# rpl23-A Large ribosomal subunit protein uL23cz/uL23cy, Arabidopsis thaliana

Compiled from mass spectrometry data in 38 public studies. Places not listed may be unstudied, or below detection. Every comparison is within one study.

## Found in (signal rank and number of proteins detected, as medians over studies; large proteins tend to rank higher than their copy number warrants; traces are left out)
rosette — #440 of 3800 (3 studies, 330 to 1700)
shoot — #680 of 4400 (5 studies, 400 to 1600)
whole plant — #1100 of 4800 (4 studies, 330 to 1500)
seedling — #1000 of 4300 (13 studies, middle half 850 to 1500)
leaf — #1400 of 3000 (8 studies, middle half 1200 to 1700)
leaf epidermis (Arabidopsis thaliana with Fusarium graminearum) — #1600 of 3600 (1 study)
seedling (Arabidopsis thaliana with Actinacidiphila cocklensis) — #1400 of 2400 (1 study)
seedling (Arabidopsis thaliana with Actinacidiphila bryophytorum) — #1500 of 2400 (1 study)
leaf epidermis — #1900 of 3700 (1 study)
seed — #3100 of 7800 (1 study)

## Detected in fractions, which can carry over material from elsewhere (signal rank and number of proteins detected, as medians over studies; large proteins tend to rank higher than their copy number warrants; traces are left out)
leaf, cell wall — #220 of 2300 (1 study)
seed, monosomes — #720 of 6300 (1 study)
leaf, thylakoid membranes — #410 of 2000 (1 study)
leaf, membranes — #570 of 2600 (1 study)
shoot, thylakoids — #570 of 2600 (1 study)

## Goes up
seedlings of Arabidopsis thaliana Col-0 | clpc1 mutant vs wild type | 1.8× (n=3)
8-day-old dark-grown seedlings of Arabidopsis thaliana | lon1-1 mutant vs wild type Col-0 | 1.7× (n=3)
shoots of Arabidopsis thaliana seedlings | 48 h phosphate resupply vs continued phosphate starvation | 4.1× (n=4)
Arabidopsis thaliana Col-0 plants | carbon starvation vs control with carbon | 1.5× (n=4)

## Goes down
seeds of Arabidopsis thaliana accession Cvi-0 vs seeds of Arabidopsis thaliana accession Col-0 | Cvi-0 vs Col-0, freshly harvested seeds, monosomal fraction | quantified only in Col FH mono (n=3)
3-day-old Arabidopsis thaliana seedlings | bpg2 mutant with heterozygous uS10c deletion vs wild type | 3.5× (n=3)
seedlings of Arabidopsis thaliana Col-0 | 150 mM NaCl for 2 days vs untreated, in Col-0 | 5.2× (n=3)
seedlings of Arabidopsis thaliana bes1-D mutant | 150 mM NaCl for 2 days vs untreated, in bes1-D | 5.6× (n=3)
6-day-old Arabidopsis thaliana Col-0 seedlings | lincomycin vs untreated, in Col-0 | quantified only in Col-0 control (n=3)
Arabidopsis thaliana Col-0 plants | nitrogen starvation vs control with nitrogen | 4× (n=4)
Arabidopsis thaliana plants | nitrogen starvation vs control with nitrogen, in atg5 knockout | 5.9× (n=4)
Arabidopsis thaliana plants | nitrogen starvation vs control with nitrogen, in atg7 knockout | 8.7× (n=4)
Arabidopsis thaliana plants | nitrogen starvation vs control with nitrogen, in atg8 nine-gene mutant | 4.5× (n=4)